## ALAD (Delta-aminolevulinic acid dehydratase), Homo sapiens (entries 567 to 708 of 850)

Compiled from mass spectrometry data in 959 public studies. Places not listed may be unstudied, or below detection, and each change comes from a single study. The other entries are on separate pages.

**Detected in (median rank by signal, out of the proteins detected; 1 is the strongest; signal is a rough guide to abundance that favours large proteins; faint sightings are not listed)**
• HCT116 cells; rank 5000 of 9000 (3 studies, 3600 to 5100)
• BLM cells; rank 4700 of 7700 (1 study)
• TT cells; rank 4800 of 8100 (1 study)
• ovarian clear cell carcinoma cells; rank 4200 of 6100 (1 study)
• BE(2)-C cells; rank 4600 of 7400 (1 study)
• H441 cells; rank 4700 of 7700 (2 studies, 4600 to 4900)
• LPS141 cells; rank 4900 of 8200 (1 study)
• Calu-3 cells; rank 4700 of 7400 (2 studies, 4300 to 5100)
• Hep3B2.1-7 cells; rank 4400 of 6600 (1 study)
• osteoblasts; rank 4700 of 7100 (1 study)
• OECM-1 cells; rank 4500 of 6700 (1 study)
• lymphoma cell lines; rank 5300 of 9100 (1 study)
• GSC456 glioblastoma stem cells; rank 4700 of 7000 (1 study)
• HFFF2 cells; rank 4600 of 6700 (1 study)
• induced pluripotent stem cells; rank 5000 of 8000 (7 studies, 4600 to 5500)
• Ewing sarcoma cells; rank 4800 of 7300 (1 study)
• colon organoids; rank 4900 of 7500 (1 study)
• SW620 cells; rank 4800 of 7300 (2 studies, 4400 to 5300)
• SEM cells; rank 5200 of 8100 (1 study)
• MAST109 cells; rank 5400 of 8700 (1 study)
• gastric cancer cell lines; rank 5000 of 7500 (1 study)
• embryonic stem cells; rank 5600 of 9300 (2 studies, 5100 to 6200)
• MEL202 R625G-DEG cells; rank 5200 of 7900 (1 study)
• iPSC-derived neural cells; rank 5400 of 8300 (1 study)
• cultured cancer cells; rank 5500 of 8300 (1 study)
• HMC3 cells; rank 5400 of 8200 (1 study)
• Flp-In T-REx 293 cells; rank 5600 of 8300 (1 study)
• Mast97 cells; rank 5900 of 8700 (1 study)

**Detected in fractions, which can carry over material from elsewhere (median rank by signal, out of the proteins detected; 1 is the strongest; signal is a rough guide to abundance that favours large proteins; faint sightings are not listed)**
• red blood cells, membrane vesicles; rank 22 of 410 (1 study)
• red blood cells, membranes; rank 34 of 770 (2 studies, 21 to 47)
• blood, depleted of abundant proteins; rank 44 of 710 (1 study)
• angular gyrus, sarkosyl-insoluble fraction; rank 290 of 7500 (1 study)
• primary hepatocytes, culture medium; rank 110 of 870 (1 study)
• fibroblasts, culture medium; rank 100 of 400 (1 study)
• salivary pellicle, 3-min pellicle; rank 120 of 440 (1 study)
• white matter, extracellular vesicles; rank 350 of 3500 (1 study)
• liver, RIPA-soluble fraction; rank 320 of 2200 (1 study)
• hemodialysis filter membrane eluate, eluate; rank 230 of 1000 (1 study)
• liver, S9 fraction; rank 210 of 850 (1 study)
• LS1034 cells, culture medium; rank 550 of 5700 (1 study)
• hippocampus, lysis buffer extract; rank 480 of 4300 (1 study)
• Brodmann area 39 cortex, sarkosyl-insoluble fraction; rank 270 of 1200 (1 study)
• blood plasma, depleted of abundant proteins; rank 410 of 2300 (4 studies, 140 to 1200)
• brain white matter, myelin; rank 600 of 4600 (1 study)
• frontal cortex, high-speed pellet; rank 310 of 1100 (1 study)
• cingulate gyrus, sarkosyl-insoluble fraction; rank 310 of 1100 (1 study)
• mesenchymal stromal cells, extracellular vesicles; rank 450 of 2200 (1 study)
• retina, lysis buffer extract; rank 640 of 4400 (1 study)
• JEG-3 cells, extracellular vesicles (Homo sapiens with Zika virus); rank 390 of 1600 (1 study)
• hippocampus, RIPA buffer extract; rank 690 of 4200 (1 study)
• glioblastoma cells, culture medium; rank 510 of 2300 (1 study)
• platelets, secretome; rank 470 of 1900 (1 study)
• lung, soluble fraction; rank 540 of 2300 (1 study)
• liver, RIPA-insoluble fraction; rank 450 of 1600 (1 study)
• seminal plasma, extracellular vesicles; rank 560 of 2200 (1 study)
• liver, microsomes; rank 780 of 3800 (1 study)
• retina, RIPA buffer extract; rank 900 of 4600 (1 study)
• liver, low-speed pellet; rank 820 of 3600 (1 study)
• MDA-MB-231 cells, cytosol; rank 950 of 4200 (1 study)
• SW480 cells, culture medium; rank 1000 of 5100 (1 study)
• angular gyrus, Sarkosyl-soluble fraction; rank 950 of 4000 (1 study)
• engineered vascular tissue, soluble extract; rank 1600 of 8100 (1 study)
• spinal cord, synaptoneurosomes; rank 1300 of 5500 (1 study)
• fibroblasts, cytosol (Homo sapiens with Murine respirovirus); rank 1700 of 5900 (1 study)
• fibroblasts, cytosol; rank 1700 of 6100 (1 study)
• IMR-90 cells, soluble fraction; rank 2000 of 7100 (1 study)

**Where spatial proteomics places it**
• cytosol; U2OS cells, iNeurons
• cytosol, including cytoskeleton; HCC827 cells

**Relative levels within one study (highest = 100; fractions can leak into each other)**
• thyroid cancer cells 100, haematopoietic and lymphoid cancer cell lines 89, skin cancer cell lines 85, pleura cancer cell lines 76, down to biliary tract cancer cell lines 33
• SK-BR-3 cells 100, MCF7 cells 59, HCC70 cells 48, LCC2 cells 47, down to HCC1187 cells 32
• T47D cells 100, MCF7 cells 60, BT-20 cells 57, HCC1419 cells 48, down to SUM149PT cells 38
• SUM185PE cells 100, HCC2157 cells 41, HCC1937 cells 40, MDA-MB-453 cells 39, down to MDA-MB-468 cells 29
• hepatocytes 100, Kupffer cells 6, liver sinusoidal endothelial cells 3, hepatic stellate cells 3
• foreskin fibroblasts 100, embryoid bodies 55, embryonic stem cells 44
• embryoid bodies 100, foreskin fibroblasts 67, embryonic stem cells 38
• MM1 cells 100, OCI-AML3 cells 67, OCI-AML5 cells 56, SET-2 cells 56, down to KG-1 cells 7
• G-361 cells 100, SK-MEL-3 cells 88, A375 cells 42, SH-4 cells 40, down to SK-MEL-1 cells 20
• COG-LL-394h cells 100, COG-LL-402h cells 85, TALL-104 cells 82, CCRF-HSB-2 cells 72, down to TANOUE cells 30
• COR-L24 cells 100, TT cells 69, KYSE-270 cells 19
• foreskin fibroblasts 100, 2102Ep cells 24, embryonic stem cells 10
• Jurkat cells 100, SK-N-AS cells 76, CAL-33 cells 62, HEK293T cells 45
• RPE1 cells 100, U2OS cells 52, HEK293T cells 46, HCT116 cells 33
• HepG2 cells 100, Hep3B cells 88, SNU-182 cells 72, HuH-1 cells 67, down to HLE cells 16
• SK-MEL-2 cells 100, MCF7 cells 88, NCI-H1975 cells 70, NCI-H2030 cells 49, down to A431 cells 20
• SW1990 cells 100, AsPC-1 cells 6, Panc 10.05 cells 6, MIA PaCa-2 cells 3, down to PANC-1 cells 1
• HepG2 cells 100, MCF7 cells 72, Jurkat cells 68, U2OS cells 37, down to K562 cells 2
• HepG2 cells 100, Hep3B cells 88, SNU-182 cells 71, HuH-1 cells 67, down to HLE cells 16
• NCI-H1975 cells culture medium 100, NCI-H1437 cells culture medium 63, NCI-H23 cells culture medium 45
• fractions of blood plasma: extracellular vesicles 100, depleted of abundant proteins 4
• MOLM-16 cells 100, NOMO-1 cells 61, K562 cells 17
• fractions of MDA-MB-231 cells: large extracellular vesicles 100, motile vesicles 48, blebbisomes 46, small extracellular vesicles 19

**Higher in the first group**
• RTCB knockout vs non-targeting control, both pre-treated with interferon alpha [human A549 lung adenocarcinoma cells pre-treated with interferon alpha]: 2.1x (n=4)
• DZNep vs vehicle, SARS-CoV-2 infected [human A549-ACE2 cells]: quantified only in SARS-CoV-2 DZNep (n=4)
• term vs second trimester gestation [extracellular vesicles isolated from human amniotic fluid]: 6.1x (n=6)
• osteogenic induction for 14 days vs growth medium (day 0), control shRNA cells [human ASC/TERT1 adipose-derived mesenchymal stem cells carrying a control shRNA vector]: 1.6x (n=3)
• c9+FTLD-TDP vs healthy control [brain tissue from human donors]: 1.7x (n=10)
• DZNep vs vehicle, SARS-CoV-2 infected [primary normal human bronchial epithelial cells (NHBE) grown in culture]: 1.6x (n=6)
• SARS-CoV-2 infection (24 h) vs mock [human Calu-3 cells]: 1.4x (n=3)
• complicated lesion vs healthy artery [human carotid artery tissue]: quantified only in Complicated lesion (n=5)
• complicated lesion vs atheromatous plaque [human carotid artery tissue]: quantified only in Complicated lesion (n=5)
• TWS119 (7 µmol/L) vs DMSO [chronically stimulated human primary CD8+ T cells expanded in culture]: 2.3x (n=3)
• 0.1% blood spike-in vs no blood [cerebrospinal fluid from human donors]: 12x (n=4)
• 1% blood spike-in vs no blood [cerebrospinal fluid from human donors]: 89x (n=4)
• cortical organoids (IDMA medium) vs undifferentiated iPSCs [10-week cortical organoids differentiated from human induced pluripotent stem cells vs human induced pluripotent stem cells (UCLiOO017-A-1 line)]: 1.8x (n=3)
• Plasmax vs EMEM culture medium [human CRL-1620 brain cancer cells]: 1.8x (n=3)
• 14 days of differentiation (PBS) vs undifferentiated [human neural stem cells differentiated in culture for 14 days vs human neural stem cells in culture]: 2x (n=3)
• 120 days of differentiation vs undifferentiated stem cells [human neocortex-derived neuroepithelial stem cell cultures]: 1.7x (n=2)
• rosiglitazone vs solvent control [adipocytes differentiated in culture from stromal vascular fraction cells of human subcutaneous adipose tissue]: 1.7x (n=7)
• 3D bioreactor vs 2D plate culture, exomeres [conditioned medium of human DiFi colorectal cancer cells]: 3.7x (n=3)
• 3D bioreactor vs 2D plate culture, supermeres [conditioned medium of human DiFi colorectal cancer cells]: 3.7x (n=3)
• embryoid bodies vs iPSCs [embryoid bodies differentiated from human hi12 iPSCs vs human hi12 induced pluripotent stem cells]: 1.4x (n=3)
• embryoid body differentiation vs undifferentiated stem cells [embryoid bodies differentiated from human HS980 embryonic stem cells vs human HS980 embryonic stem cells]: 2.6x (n=3)
• late basophilic stage vs proerythroblast/early basophilic stage [FACS-sorted erythroid cells from in vitro differentiation of human CD34+ hematopoietic stem and progenitor cells]: 1.8x (n=4)
• polychromatophilic stage vs late basophilic stage [FACS-sorted erythroid cells from in vitro differentiation of human CD34+ hematopoietic stem and progenitor cells]: 1.8x (n=4)
• doxycycline-induced EWSR1-FLI1 knockdown vs untreated [human EW-7 Ewing sarcoma cells with doxycycline-inducible EWSR1-FLI1 shRNA]: 1.6x (n=3)
• cerebral amyloid angiopathy vs non-demented controls (Braak 0-3) [frontal cortex tissue homogenates from human donors]: 1.6x (n=5)
• 5 µM FRB44 vs untreated [patient-derived GNS166 glioma stem cells cultured as adherent neural stem cell cultures]: 1.9x (n=4)
• 5 µM FRB56 vs untreated [patient-derived GNS166 glioma stem cells cultured as adherent neural stem cell cultures]: 2.1x (n=4)
• auxin-induced UPF1 depletion (15 h) vs DMSO [human HCT116 cells with auxin-inducible degron-tagged UPF1]: 1.8x (n=5)
• auxin-induced UPF1 depletion (18 h) vs DMSO [human HCT116 cells with auxin-inducible degron-tagged UPF1]: 1.6x (n=5)
• auxin-induced UPF1 depletion (24 h) vs DMSO [human HCT116 cells with auxin-inducible degron-tagged UPF1]: 1.7x (n=4)
• day 11 vs day 7 of culture [human hematopoietic stem cells cultured ex vivo]: 5.8x (n=4)
• HNF4A DNA-binding domain deletion vs wild type, at day 9 [hepatic progenitor cells (day 9 of differentiation) derived from human embryonic stem cells]: 2.2x (n=4)
• HNF4A SUMO consensus motif mutant (K365R, D367A) vs wild type, at day 9 [hepatic progenitor cells (day 9 of differentiation) derived from human embryonic stem cells]: 1.9x (n=4)
• HNF4A DNA-binding domain deletion vs wild type, at day 16 [immature hepatocytes (day 16 of differentiation) derived from human embryonic stem cells]: 1.8x (n=4)
• ionizing radiation-induced senescence vs proliferating cells [human hTERT RPE-1 retinal pigment epithelial cells]: 1.7x (n=4)
• day 7 vs day 0 of differentiation [human imBMEP-A immortalized bone marrow erythroid progenitor cells]: 1.7x (n=8)
• serum starvation (0.01% FBS, 1 day) vs complete medium [proliferative early-passage human IMR90 lung fibroblasts]: 1.6x (n=3)
• induced hepatocytes vs iPSCs, both control [induced hepatocytes differentiated from human iPSCs in culture vs human induced pluripotent stem cells]: quantified only in iHep control (n=5)
• Ngn2-induced neurons (18 days) vs hiPSCs [human hiPSC-derived Ngn2-induced neurons vs human hiPSCs]: 10x (n=2)
• day 2 vs day 0 of neuronal differentiation [H9 human embryonic stem cells differentiating into induced neurons by NGN2 induction]: 1.7x (n=2)
• day 4 vs day 0 of neuronal differentiation [H9 human embryonic stem cells differentiating into induced neurons by NGN2 induction]: 1.6x (n=2)
• day 6 vs day 0 of neuronal differentiation [H9 human embryonic stem cells differentiating into induced neurons by NGN2 induction]: 1.7x (n=2)
• day 10 vs day 0 of neuronal differentiation [H9 human embryonic stem cells differentiating into induced neurons by NGN2 induction]: 1.3x (n=2)
• day 12 vs day 0 of neuronal differentiation [H9 human embryonic stem cells differentiating into induced neurons by NGN2 induction]: 1.6x (n=2)
• day 7 of neuronal induction vs undifferentiated iPSCs [human iPSC-derived cells carrying doxycycline-inducible NGN2, cultured feeder-free]: 3.5x (n=3)
• day 14 of neuronal induction vs undifferentiated iPSCs [human iPSC-derived cells carrying doxycycline-inducible NGN2, cultured feeder-free]: 2.7x (n=3)
• day 60 vs day 5 of maturation, wild type [human iPSC-derived cardiomyocytes]: 11x (n=3)
• day 60 vs day 5 of maturation, cTnC D65A mutant [human iPSC-derived cardiomyocytes]: 3.1x (n=3)
• day 17 of differentiation vs day 0 [human induced pluripotent stem cells differentiated into keratinocytes in culture]: 4.2x (n=5)
• day 7 of neuronal differentiation vs undifferentiated iPSCs [human KOLF2.1J iPSCs differentiated into neurons in culture]: 1.7x (n=5)
• day 10 of neuronal differentiation vs undifferentiated iPSCs [human KOLF2.1J iPSCs differentiated into neurons in culture]: 3.6x (n=5)